== Rattus norvegicus Enpep (Glutamyl aminopeptidase) ==

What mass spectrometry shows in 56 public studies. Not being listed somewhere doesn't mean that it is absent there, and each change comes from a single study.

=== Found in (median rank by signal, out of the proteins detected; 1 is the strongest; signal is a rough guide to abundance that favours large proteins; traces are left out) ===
urine: rank 95 of 1900 (1 study)
glomerulus: rank 220 of 6200 (1 study)
intestinal fluid: rank 67 of 480 (1 study)
kidney: rank 370 of 4000 (6 studies, 200 to 460)
kidney tubules: rank 450 of 5900 (1 study)
cochlea: rank 300 of 2000 (1 study)
submandibular gland: rank 760 of 4700 (1 study)
cardiomyocyte-neuron co-culture: rank 560 of 2500 (1 study)
neurointermediate lobe of pituitary: rank 980 of 7400 (2 studies, 870 to 1100)
bronchoalveolar lavage fluid: rank 400 of 1100 (1 study)
cardiomyocytes: rank 1000 of 4700 (2 studies, 890 to 1100)
lung: rank 1000 of 5100 (3 studies, 850 to 1500)
bone marrow mesenchymal stromal cells: rank 1500 of 7300 (1 study)
heart: rank 1100 of 4200 (9 studies, middle half 970 to 2200)
left atrium: rank 1400 of 5600 (1 study)
biotube graft: rank 730 of 1600 (1 study)
right atrium: rank 1400 of 5700 (1 study)
heart left ventricle: rank 1100 of 3400 (3 studies, 1000 to 1900)
spinal cord: rank 1500 of 6200 (3 studies, 380 to 2500)
primary hepatocytes: rank 950 of 2200 (1 study)
atrial cardiomyocytes: rank 1400 of 4400 (1 study)
thymus: rank 1400 of 3800 (1 study)
liver: rank 1300 of 3300 (13 studies, middle half 1100 to 1600)
right ventricle: rank 1700 of 5300 (1 study)
ovary: rank 1200 of 2400 (1 study)
left ventricle: rank 1700 of 5400 (1 study)
heart ventricle: rank 1300 of 2100 (1 study)
brain: rank 2000 of 2800 (3 studies, 1400 to 4100)
nucleus accumbens: rank 2900 of 4600 (1 study)
trigeminal ganglion: rank 3200 of 4800 (1 study)
testis: rank 3500 of 5600 (1 study)
hippocampus: rank 5200 of 8500 (2 studies, 4900 to 5500)

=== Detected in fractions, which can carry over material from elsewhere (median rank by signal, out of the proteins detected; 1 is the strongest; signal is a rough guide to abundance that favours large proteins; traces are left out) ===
urine, extracellular vesicles: rank 53 of 410 (1 study)
right ventricle, mitochondria: rank 400 of 2500 (1 study)
cardiomyocytes, membranes and myofilaments: rank 400 of 1500 (1 study)

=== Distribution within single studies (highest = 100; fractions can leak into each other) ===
kidney 100, lung 12, heart 9, liver 8, down to brain 6
kidney 100, lung 19, skeletal muscle 5, testis 4
microvascular fragment spheroids 100, angiotumoroids 32, tumor cell spheroids 5

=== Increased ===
angiotumoroid (tumor cells plus microvascular fragments) vs tumor cell spheroid, in angiotumoroids of primary rat breast tumor cells co-cultured with adipose-derived microvascular fragments in low-attachment culture vs spheroids of primary rat breast tumor cells grown in low-attachment culture: 5.6x (n=4)
3D spheroid culture vs 2D monolayer culture, in primary cells from DMBA-induced mammary tumours of female Wistar rats, expanded in culture: 2x (n=5)

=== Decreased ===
angiotumoroid (tumor cells plus microvascular fragments) vs microvascular fragment spheroid, in angiotumoroids of primary rat breast tumor cells co-cultured with adipose-derived microvascular fragments in low-attachment culture vs spheroids of rat adipose-derived microvascular fragments grown in low-attachment culture: 3x (n=4)
pregnancy (day 18 of gestation) vs non-pregnant, in liver of adult female Wistar rats: 2.5x (n=7)

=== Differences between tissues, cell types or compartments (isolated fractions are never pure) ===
defect callus with scaffold vs contralateral bone, diabetic rats, 21 days, in femoral bone tissue of rats: 1.8x lower (n=4)
kidney vs lung, in Rattus norvegicus: 9.1x higher (n=8, technical repeats)
kidney vs liver, in Rattus norvegicus: 5x higher (n=3)
tubules vs glomeruli, after ex vivo perifusion, in Rattus norvegicus: 1.7x lower (n=3)
lung vs kidney, in Rattus norvegicus: 5.5x lower (n=4)
skeletal muscle vs heart, in Rattus norvegicus: quantified only in heart (n=8, technical repeats)
leg muscle vs kidney, in Rattus norvegicus: 17x lower (n=4)
testis vs liver, both fresh frozen, in Rattus norvegicus: 2x lower (n=4)
testis vs kidney, in Rattus norvegicus: 28x lower (n=4)